## nadC (Nicotinate-nucleotide pyrophosphorylase [carboxylating]) in Escherichia coli

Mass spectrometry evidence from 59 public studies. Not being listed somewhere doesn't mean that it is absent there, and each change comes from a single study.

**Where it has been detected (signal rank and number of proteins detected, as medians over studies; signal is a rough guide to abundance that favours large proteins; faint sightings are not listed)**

cultured cells (Escherichia coli with Escherichia virus T7): #720 of 2700 (1 study)
cultured cells (Escherichia coli with Piromyces finnis): #660 of 1600 (1 study)
cultured cells: #870 of 1900 (52 studies, middle half 700 to 1000)
biofilm: #950 of 2100 (2 studies, 930 to 970)
cultured cells (Escherichia coli with Escherichia phage hildybeyeler): #1200 of 2400 (1 study)

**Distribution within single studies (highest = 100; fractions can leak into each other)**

fractions of cultured cells: membrane vesicles 100, membrane vesicles, gradient fraction 8 99, membrane vesicles, gradient fraction 10 87, membrane vesicles, gradient fraction 11 83, down to membrane vesicles, gradient fraction 4 54

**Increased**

early stationary phase vs exponential phase — OOPS interphase (protein-RNA adducts) from UV-cross-linked Escherichia coli K-12 DH5α cells grown in M9LB medium — 1.4-fold (n=3)
hfq deletion vs wild type — Escherichia coli K-12 MG1655 cells grown in Gutnick minimal medium and nitrogen-starved for 24 h — 1.4-fold (n=3)
EPEC-1 infection (2 h) vs uninfected — human SNU-C5 colorectal cancer cells — 7.7-fold (n=2)
EPEC-2 infection (2 h) vs uninfected — human SNU-C5 colorectal cancer cells — 6.3-fold (n=2)
EPEC-1 TirAA infection (2 h) vs uninfected — human SNU-C5 colorectal cancer cells — 9-fold (n=2)

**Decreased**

periplasmic hGH production (Hbp signal peptide) vs empty vector — Escherichia coli W3110 Δrha cells carrying a rhamnose-inducible expression vector, grown in LB — 2.5-fold (n=3)
periplasmic hGH production (OmpA signal peptide) vs empty vector — Escherichia coli W3110 Δrha cells carrying a rhamnose-inducible expression vector, grown in LB — 4.9-fold (n=3)
periplasmic hGH production (PhoA signal peptide) vs empty vector — Escherichia coli W3110 Δrha cells carrying a rhamnose-inducible expression vector, grown in LB — 3.4-fold (n=3)
90 min outgrowth vs stationary phase (0 min) — Escherichia coli K-12 cells growing in LB — 5.4-fold (n=2)
evolved K4Me2 vs K4e parental strain, during mevalonate production — engineered formatotrophic Escherichia coli K4 strains carrying the mevalonate pathway plasmid — 2.1-fold (n=4)
evolved K4Me1 vs K4e parental strain — engineered formatotrophic Escherichia coli K4 strains — 1.6-fold (n=3)